Title: Ttyh2 (Protein tweety homolog 2) in Mus musculus

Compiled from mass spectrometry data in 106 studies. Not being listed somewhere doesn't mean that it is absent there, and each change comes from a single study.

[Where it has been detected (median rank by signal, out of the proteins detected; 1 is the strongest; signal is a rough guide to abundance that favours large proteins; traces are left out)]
- fetal liver HSPCs: #75 of 3800 (1 study)
- pancreatic cancer cells: #1200 of 7100 (1 study)
- mast cells: #1200 of 6600 (1 study)
- bone marrow-derived macrophages: #2600 of 6100 (3 studies, 2500 to 3700)
- immortalized bone marrow-derived macrophages: #2800 of 6300 (1 study)
- hepatocytes: #3000 of 7100 (2 studies, 2200 to 3700)
- IMG microglial cells: #3200 of 7700 (2 studies, 2800 to 3600)
- pancreatic islets: #3500 of 8400 (3 studies, 2600 to 4500)
- gonadal white adipocytes: #3400 of 7600 (1 study)
- thalamus: #3800 of 8800 (1 study)
- B16-F10 cells: #3700 of 7400 (1 study)
- hypothalamus: #3600 of 6700 (2 studies, 3200 to 4000)
- liver-recruited macrophages: #3000 of 4600 (1 study)
- cortex: #3600 of 6700 (1 study)
- visceral adipose tissue: #4300 of 8700 (1 study)
- striatum: #4100 of 7800 (3 studies, 3900 to 5200)
- brain: #3900 of 6900 (13 studies, middle half 3500 to 4200)
- subcutaneous adipose tissue: #4400 of 8700 (1 study)
- liver: #3800 of 6300 (24 studies, middle half 3100 to 4100)
- brain endothelial cells: #3600 of 5500 (1 study)
- hippocampus: #4100 of 7300 (3 studies, 3200 to 5100)
- cerebellum: #4000 of 6500 (4 studies, 3600 to 4200)
- E0771 cells: #3900 of 6000 (1 study)
- astrocytes: #3800 of 5500 (1 study)
- gonadal adipose tissue: #4200 of 6400 (1 study)
- MIN6 cells: #5000 of 8300 (1 study)
- kidney glomerulus: #5200 of 8800 (1 study)
- fibroblasts: #5000 of 7900 (1 study)
- forebrain: #4900 of 7600 (1 study)
- retina: #4900 of 7300 (1 study)
- Hepa 1-6 cells: #5100 of 7800 (1 study)
- brown adipose tissue: #5300 of 7900 (1 study)
- spinal cord stem cell cultures: #5300 of 7700 (1 study)
- pancreas: #5400 of 7900 (1 study)
- cerebral cortex: #5700 of 8600 (1 study)

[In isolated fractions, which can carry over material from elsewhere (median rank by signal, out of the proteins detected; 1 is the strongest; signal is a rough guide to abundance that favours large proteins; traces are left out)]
- B16-F1R2 cells, extracellular vesicles: #87 of 1500 (1 study)
- B16-F1 cells, extracellular vesicles: #89 of 1500 (1 study)
- B16-F10 cells, extracellular vesicles: #260 of 1400 (2 studies, 150 to 360)
- brain endothelial cells, extracellular vesicles: #480 of 4900 (1 study)
- MIN6 cells, extracellular vesicles: #270 of 1100 (1 study)
- embryonic stem cells, cell surface: #280 of 1000 (1 study)
- SCLC cells, extracellular vesicles: #500 of 2300 (1 study)
- brain microvessels, microvascular fragments: #2300 of 9100 (1 study)

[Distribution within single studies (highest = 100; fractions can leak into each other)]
- brain 100, liver 93, kidney 51
- kidney 100, brain 56, liver 51
- liver 100, brain 53, gonadal adipose tissue 36, subcutaneous white adipose tissue 28, down to large intestine 10
- fractions of 4T1 cells: small extracellular vesicles 100, motile vesicles 3, blebbisomes 1, 2800 g pellet 1, down to large extracellular vesicles 1

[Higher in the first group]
- low-quality vs standard-quality feeder layer, medium at 16 h [conditioned medium of lethally irradiated mouse 3T3-J2 fibroblast feeder cells]: 4.6x (n=3)
- Compound 27 Elovl1 inhibitor (5 days) vs vehicle [cytoplasmic fraction of bone marrow cells from INR leukemic mice co-cultured with bone marrow endothelial cells]: 2.5x (n=3)
- Compound 27 Elovl1 inhibitor (7 days) vs vehicle [membrane fraction of bone marrow cells from INR leukemic mice co-cultured with bone marrow endothelial cells]: 4.8x (n=3)
- 4 weeks vs 1 week of age [brain of C57BL/6J mice]: quantified only in 4 weeks (n=9)
- wild-type C. rodentium-attached cells (6 dpi) vs uninfected [EpCAM+ colonic epithelial cells sorted from distal colon of C57BL/6 mice]: 1.4x (n=3)
- CRM12 C. rodentium-attached cells (6 dpi) vs uninfected [EpCAM+ colonic epithelial cells sorted from distal colon of C57BL/6 mice]: 1.3x (n=3)
- CYLD-deficient vs wild-type, day 3 of reprogramming [mouse embryonic fibroblasts and early iPSC colonies during reprogramming with Yamanaka factors]: 2.1x (n=3)
- CYLD-deficient vs wild-type, day 4 of reprogramming [mouse embryonic fibroblasts and early iPSC colonies during reprogramming with Yamanaka factors]: 1.6x (n=3)
- differentiated enterocyte-like state (Wnt inhibition with IWP-2) vs crypt-like state (Wnt stimulation with CHIR99021) [mini-gut organoids grown from mouse Lgr5+ intestinal stem cells in Matrigel]: 1.7x (n=3)
- differentiated (Wnt inhibition, IWP-2) vs crypt-like (Wnt stimulation, CHIR99021) [mini-gut organoids grown in Matrigel from mouse Lgr5+ intestinal stem cells]: 1.7x (n=3)
- late 2-cell embryo vs late 1-cell embryo [mouse oocytes and preimplantation embryos]: quantified only in late 2-cell (n=3)
- p62 T352A knock-in vs p62 wild type, both with hepatocyte Atg7 knockout [cytoplasmic fraction of livers from 3-month-old C57BL/6 mice]: 2.5x
- bleomycin-induced fibrosis at day 28 vs healthy day 0 [lung tissue of mice]: 1.5x (n=4)
- IgE and IL-4 vs untreated [cultured primary mouse mast cells]: 1.7x (n=4)
- day 21 vs day 7 of osteogenic differentiation [matrix vesicles isolated from extracellular matrix of MC3T3-E1 mouse osteoblast cultures]: 1.5x (n=3)
- 24 h 2D culture of primary hepatocytes vs whole liver [primary hepatocytes isolated from liver of adult male C57BL/6NTac mice and 2D-cultured vs liver of adult male C57BL/6NTac mice]: 2.2x (n=8)

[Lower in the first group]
- Acly shRNA knockdown vs control [mouse C3H10T1/2 cells]: 5.1x (n=3)
- medium from Atg7 knockout adipocytes vs medium from wild type adipocytes, both on high-fat diet [medium conditioned for 24 h by gonadal white adipose tissue adipocytes from high-fat-diet-fed mice]: 3.5x (n=4)
- DEN-induced tumor vs saline-treated liver [mitochondria isolated from liver of adult C3H/HeJ mice]: 7.2x (n=8)
- DEN-induced tumor vs nontumor tissue of DEN-treated mice [mitochondria isolated from liver of adult C3H/HeJ mice]: 3.5x (n=9)
- CCl4 vs olive oil control [liver of male C57BL/6 mice]: 1.4x (n=3)
- hepatocyte Tsc1 knockout with RagA GTP vs wild type [livers of adult female mice after 24 h fasting]: 1.5x (n=4)
- hepatocyte-specific Atg7 knockout vs control [cytoplasmic fraction of livers from 3-month-old C57BL/6 mice]: 3x
- Neisseria OMVs (50 µg/mL, 24 h) vs PBS [mouse macrophages in culture]: 3.1x (n=3)
- Ndufs4 knockout vs non-targeting control [allograft tumors of mouse melanoma cells grown in C57BL/6 mice]: 2.9x (n=4)
- EVs from cytokine-treated cells vs EVs from untreated cells [small extracellular vesicles secreted by mouse MIN6 beta cells]: 19x (n=3)

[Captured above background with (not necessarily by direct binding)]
- LysoTag lysosome IP vs mock IP, wild-type VPS35 [anti-HA pull-downs from immortalized mouse embryonic fibroblasts]: 11x (n=6)
- LysoTag lysosome IP vs mock IP, VPS35 D620N [anti-HA pull-downs from immortalized mouse embryonic fibroblasts]: 20x (n=6)
- LysoTag lysosome IP vs mock IP [anti-HA pull-downs from homozygous VPS35 D620N knock-in mouse embryonic fibroblasts]: 12x (n=6)
- hydroxylamine-treated vs no-hydroxylamine control, untreated cells [acyl-biotin exchange pull-downs from immortalized mouse bone marrow-derived macrophages]: quantified only in untreated HA+ (n=3)
- hydroxylamine-treated vs no-hydroxylamine control, LPS-stimulated cells [acyl-biotin exchange pull-downs from immortalized mouse bone marrow-derived macrophages]: quantified only in LPS HA+ (n=3)
- TMEM192-3xHA anti-HA LysoIP vs untagged background, cells expressing human APOE3 [anti-HA lysosome immunoprecipitates from mouse Neuro-2a neuroblastoma cells]: 12x (n=3)
- TMEM192-3xHA anti-HA LysoIP vs untagged background, cells expressing human APOE4 [anti-HA lysosome immunoprecipitates from mouse Neuro-2a neuroblastoma cells]: 8.9x (n=3)

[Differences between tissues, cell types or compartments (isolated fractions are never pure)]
- MoVes vs small EVs [extracellular vesicles from mouse 4T1 breast cancer cells]: 34x lower (n=3)
- brain capillary fraction vs whole brain lysate [Mus musculus]: quantified only in brain capillaries (n=4)
- dorsal spinal cord vs dorsal root ganglia [Mus musculus]: quantified only in Spinal cord (n=6)
- kidney vs brain [Mus musculus]: 2x lower (n=2)
- kidney vs brain [Mus musculus]: 1.7x higher (n=2)

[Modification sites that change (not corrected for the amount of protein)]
- S504 phosphorylation (Q3TH73): insulin stimulation vs no insulin, both untreated [3T3-L1 adipocytes differentiated in culture from fibroblasts]: 2.3x higher (n=4)
- S510 phosphorylation (Q3TH73): insulin stimulation vs no insulin, both untreated [3T3-L1 adipocytes differentiated in culture from fibroblasts]: 2.9x higher (n=4)
- S510 phosphorylation (Q3TH73): HBSS starvation (1 h) vs fed DMEM, in ULK1-re-expressing cells [ULK1/ULK2 double knockout mouse embryonic fibroblasts]: 4.1x lower (n=5)
- S519 phosphorylation (Q3TH73): insulin (100 nM, 10 min) vs no insulin, in control cells [mouse 3T3-L1 adipocytes differentiated in culture]: 3.2x higher (n=6)
- S519 phosphorylation (Q3TH73): dexamethasone vs untreated, both insulin-stimulated [mouse 3T3-L1 adipocytes differentiated in culture]: 4.3x lower (n=4)
- T516 phosphorylation (Q3TH73): insulin (100 nM, 10 min) vs no insulin, in TNF-treated cells [mouse 3T3-L1 adipocytes differentiated in culture]: 4.4x higher (n=4)
- Y424 phosphotyrosine (Q3TH73): Fgfr2 lacking exon 18 vs full-length Fgfr2 [mouse NMuMG mammary epithelial cells stably expressing the indicated construct]: 3.2x lower (n=3)
- Y494 phosphorylation (Q3TH73): insulin (100 nM, 10 min) vs no insulin, in control cells [mouse 3T3-L1 adipocytes differentiated in culture]: 1.6x lower (n=6)
- Y494 phosphorylation (Q3TH73): dexamethasone vs untreated, both insulin-stimulated [mouse 3T3-L1 adipocytes differentiated in culture]: 3.1x lower (n=4)
- Y494 phosphorylation (Q3TH73): TNF vs untreated, both insulin-stimulated [mouse 3T3-L1 adipocytes differentiated in culture]: 4x lower (n=4)
- Y494 phosphorylation (Q3TH73): dexamethasone vs untreated, both unstimulated [mouse 3T3-L1 adipocytes differentiated in culture]: 4.7x lower (n=4)
- Y494 phosphorylation (Q3TH73): TNF vs untreated, both unstimulated [mouse 3T3-L1 adipocytes differentiated in culture]: 4.4x lower (n=4)
- Y494 phosphotyrosine (Q3TH73): Fgfr2 lacking exon 18 vs full-length Fgfr2 [mouse NMuMG mammary epithelial cells stably expressing the indicated construct]: 3.1x lower (n=3)
- Y509 phosphorylation (Q3TH73): insulin (100 nM, 10 min) vs no insulin, in TNF-treated cells [mouse 3T3-L1 adipocytes differentiated in culture]: 4.7x higher (n=4)
- Y509 phosphorylation (Q3TH73): insulin (100 nM, 10 min) vs no insulin, in MPQ-treated cells [mouse 3T3-L1 adipocytes differentiated in culture]: 4.3x higher (n=4)
- Y509 phosphorylation (Q3TH73): insulin (100 nM, 10 min) vs no insulin, in antimycin A-treated cells [mouse 3T3-L1 adipocytes differentiated in culture]: 3.4x higher (n=4)
- Y509 phosphorylation (Q3TH73): dexamethasone vs untreated, both insulin-stimulated [mouse 3T3-L1 adipocytes differentiated in culture]: 4.2x lower (n=4)
- Y509 phosphorylation (Q3TH73): dexamethasone vs untreated, both unstimulated [mouse 3T3-L1 adipocytes differentiated in culture]: 5.5x lower (n=4)
- Y517 phosphorylation (Q3TH73): insulin (100 nM, 10 min) vs no insulin, in control cells [mouse 3T3-L1 adipocytes differentiated in culture]: 2.8x higher (n=6)
- Y517 phosphorylation (Q3TH73): insulin (100 nM, 10 min) vs no insulin, in TNF-treated cells [mouse 3T3-L1 adipocytes differentiated in culture]: 4.5x higher (n=4)
- Y517 phosphorylation (Q3TH73): dexamethasone vs untreated, both insulin-stimulated [mouse 3T3-L1 adipocytes differentiated in culture]: 4.1x lower (n=4)